**Ces1b Carboxylic ester hydrolase, Mus musculus**

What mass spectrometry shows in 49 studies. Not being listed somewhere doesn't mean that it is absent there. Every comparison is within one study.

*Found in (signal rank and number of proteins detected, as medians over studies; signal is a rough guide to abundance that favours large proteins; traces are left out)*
- blood plasma (Mus musculus with Candida albicans); #40 of 450 (1 study)
- cerebrospinal fluid; #210 of 1800 (5 studies, 120 to 510)
- blood serum; #130 of 660 (2 studies, 120 to 140)
- blood plasma; #110 of 390 (8 studies, middle half 42 to 130)
- subcutaneous white adipose tissue; #470 of 6100 (1 study)
- afferent mesenteric lymph; #110 of 330 (1 study)
- synovial fluid; #290 of 2000 (1 study)
- peritoneal fluid; #95 of 160 (1 study)
- efferent mesenteric lymph; #150 of 350 (1 study)
- bronchoalveolar lavage fluid; #110 of 180 (1 study)
- gonadal adipose tissue; #670 of 6400 (1 study)
- small intestine; #1300 of 5200 (1 study)
- heart infarct border zone; #1100 of 2900 (1 study)
- large intestine; #1900 of 7300 (1 study)
- rectus femoris muscle; #1500 of 2700 (1 study)
- hepatocytes; #2500 of 7100 (2 studies, 240 to 4700)
- liver; #2400 of 5400 (18 studies, middle half 1400 to 3500)
- stomach; #3100 of 7100 (1 study)
- bone marrow; #3600 of 7600 (2 studies, 1300 to 6000)
- adipose tissue; #4000 of 6500 (1 study)

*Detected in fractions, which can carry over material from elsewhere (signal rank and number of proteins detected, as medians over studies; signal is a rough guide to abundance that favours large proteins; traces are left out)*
- mesothelial cells, membranes; #210 of 6000 (1 study)
- blood serum, HDL; #140 of 610 (1 study)
- blood serum, depleted of abundant proteins; #150 of 570 (1 study)
- reprogrammed hepatocytes, culture medium; #410 of 1700 (1 study)
- mesothelial cells, cytosol; #1200 of 4200 (1 study)

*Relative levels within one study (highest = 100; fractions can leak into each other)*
- subcutaneous white adipose tissue 100, gonadal adipose tissue 59, kidney 47, heart 38, down to brain 4

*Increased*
- adenine-induced chronic kidney disease vs control diet, both vehicle-treated — blood serum of adult male C57BL/6JCrl mice — 1.6-fold (n=5)
- adenine-induced chronic kidney disease vs control diet, both vehicle-treated — tibial bone marrow of adult male C57BL/6JCrl mice — 2.3-fold (n=5)
- adenine-induced chronic kidney disease vs control diet, both vehicle-treated — tibial cortical bone of adult male C57BL/6JCrl mice with bone marrow removed — 1.8-fold (n=5)
- Rbm20 P635L knock-in vs wild type — NP-40 soluble fraction of left ventricles of 14-17 week old mice — 1.4-fold (n=6)
- unilateral ureteral obstruction vs sham operation — kidney of adult mice — 2.5-fold (n=5)
- CDAHFD vs regular chow — liver of mice — 2-fold (n=6)
- CGI-58 ASO vs control ASO, both on CDAHFD — liver of mice fed a choline-deficient, L-amino acid-defined, high-fat diet — 1.7-fold (n=6)
- 4 weeks vs 1 week of age — liver of C57BL/6J mice — quantified only in 4 weeks (n=10)
- bleomycin-induced fibrosis at day 28 vs healthy day 0 — lung tissue of mice — 2-fold (n=4)
- cerulein-induced acute pancreatitis vs sham — pancreas of mice — 2.3-fold (n=6)

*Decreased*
- 5 days after Trypanosoma brucei brucei infection vs before infection, in control Black mice — blood plasma of C57BL/6 (Black) mice — 2.9-fold (n=4)
- hepatocyte Tsc1 knockout vs wild type — livers of adult female mice after 24 h fasting — 1.4-fold (n=4)
- hepatocyte Tsc1 knockout with RagA GTP vs wild type — livers of adult female mice after 24 h fasting — 2.3-fold (n=4)